## Lymphocyte cytosolic protein 1 (Lcp1), Rattus norvegicus

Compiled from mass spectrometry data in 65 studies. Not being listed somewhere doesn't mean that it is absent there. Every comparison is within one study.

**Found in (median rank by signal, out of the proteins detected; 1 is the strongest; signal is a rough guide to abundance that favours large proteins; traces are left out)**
  NR8383 cells [no. 14 of 6000 (1 study)]
  thymus [no. 39 of 3800 (1 study)]
  lung [no. 160 of 7600 (2 studies, 100 to 220)]
  bronchoalveolar lavage fluid [no. 42 of 470 (1 study)]
  skin [no. 100 of 780 (1 study)]
  trigeminal ganglion [no. 310 of 4800 (1 study)]
  biotube graft [no. 180 of 1600 (1 study)]
  prostate [no. 340 of 3900 (1 study)]
  submandibular gland [no. 420 of 4700 (1 study)]
  colon [no. 320 of 1800 (1 study)]
  bone marrow mesenchymal stromal cells [no. 700 of 7300 (1 study)]
  cochlea [no. 420 of 2000 (1 study)]
  neurointermediate lobe of pituitary [no. 890 of 7400 (2 studies, 740 to 1000)]
  skeletal muscle [no. 630 of 3400 (1 study)]
  intestinal fluid [no. 240 of 480 (1 study)]
  saliva [no. 240 of 360 (1 study)]
  kidney [no. 1100 of 6200 (4 studies, 750 to 1400)]
  spinal cord [no. 1200 of 6700 (2 studies, 710 to 1800)]
  heart left ventricle [no. 950 of 3300 (3 studies, 840 to 1800)]
  cardiomyocyte-neuron co-culture [no. 890 of 2500 (1 study)]
  hippocampus [no. 1200 of 4400 (9 studies, middle half 1100 to 1900)]
  cardiomyocytes [no. 1200 of 4200 (2 studies, 980 to 1400)]
  heart [no. 1300 of 4400 (7 studies, 1000 to 1800)]
  Sertoli cells [no. 1400 of 4400 (1 study)]
  cerebellar white matter [no. 1500 of 4900 (1 study)]
  right ventricle [no. 1600 of 5300 (1 study)]
  liver [no. 1400 of 3600 (6 studies, 660 to 1800)]
  left atrium [no. 1700 of 5600 (1 study)]
  left ventricle [no. 1700 of 5400 (1 study)]
  right atrium [no. 1700 of 5700 (1 study)]
  medial prefrontal cortex [no. 1600 of 4500 (1 study)]
  testis [no. 1600 of 4400 (2 studies, 630 to 2600)]
  nucleus accumbens [no. 2000 of 5900 (2 studies, 1400 to 2500)]
  INS-1E cells [no. 2700 of 10000 (1 study)]
  ovary [no. 1400 of 2400 (1 study)]
  brain [no. 1700 of 3600 (4 studies, 1100 to 2300)]
  INS-1 cells [no. 2000 of 5000 (1 study)]
  frontal cortex [no. 2200 of 5800 (2 studies, 1100 to 3300)]
  heart primordium [no. 2800 of 7200 (1 study)]
  cardiac fibroblasts [no. 1700 of 2800 (1 study)]
  cerebellum molecular layer [no. 2400 of 5100 (1 study)]
  primitive heart tube [no. 2900 of 7100 (1 study)]
  glomerulus [no. 2800 of 6200 (1 study)]
  neocortex [no. 2200 of 3300 (1 study)]
  medial amygdala [no. 2600 of 4500 (1 study)]
  spermatids [no. 2600 of 4200 (1 study)]
  kidney tubules [no. 3500 of 5900 (1 study)]

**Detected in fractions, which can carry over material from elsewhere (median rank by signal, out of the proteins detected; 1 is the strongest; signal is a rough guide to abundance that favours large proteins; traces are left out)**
  spleen, extracellular matrix extract [no. 140 of 480 (1 study)]
  juxtamedullary renal cortex, depleted of abundant proteins [no. 320 of 1500 (1 study)]
  outer renal cortex, depleted of abundant proteins [no. 340 of 1500 (1 study)]
  INS-1E cells, cytoplasm [no. 1200 of 6800 (1 study)]
  frontal cortex, synaptosomes [no. 1300 of 6700 (1 study)]

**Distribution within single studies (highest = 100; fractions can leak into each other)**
  lung 100, skeletal muscle 33, kidney 23, testis 6
  microvascular fragment spheroids 100, angiotumoroids 17, tumor cell spheroids 11
  fractions of INS-1E cells: cytoplasm 100, whole 30, nucleus 7, membranes 2

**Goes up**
  left ventricular myocardium of adult male Sprague-Dawley rats; 4 h after 13.5 min ischemia-reperfusion vs early time point, without preconditioning: 1.5x (n=8)
  hippocampus of 8.5-month-old male rats; NHE6 knockout vs wild type: 1.9x (n=7)
  lung tissue of rats; 3 h after oleic acid vs before treatment: 1.6x (n=3)
  lung tissue of rats; 6 h after oleic acid vs before treatment: 1.5x (n=3)

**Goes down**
  angiotumoroids of primary rat breast tumor cells co-cultured with adipose-derived microvascular fragments in low-attachment culture vs spheroids of rat adipose-derived microvascular fragments grown in low-attachment culture; angiotumoroid (tumor cells plus microvascular fragments) vs microvascular fragment spheroid: 5.7x (n=4)

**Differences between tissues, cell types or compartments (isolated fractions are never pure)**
  Rattus norvegicus; cardiac fibroblasts vs cardiomyocytes: 1.7x lower (n=3)
  femoral bone tissue of rats; defect callus with scaffold vs contralateral bone, diabetic rats, 21 days: 1.7x lower (n=4)
  Rattus norvegicus INS-1E cells; cytoplasm vs total lysate: 2.5x higher (n=3)
  Rattus norvegicus INS-1E cells; membrane fraction vs total lysate: 18x lower (n=3)
  Rattus norvegicus INS-1E cells; nucleus vs total lysate: 4.3x lower (n=3)
  Rattus norvegicus; lung vs kidney: 4.1x higher (n=4)
  Rattus norvegicus; testis vs kidney: 3.9x lower (n=4)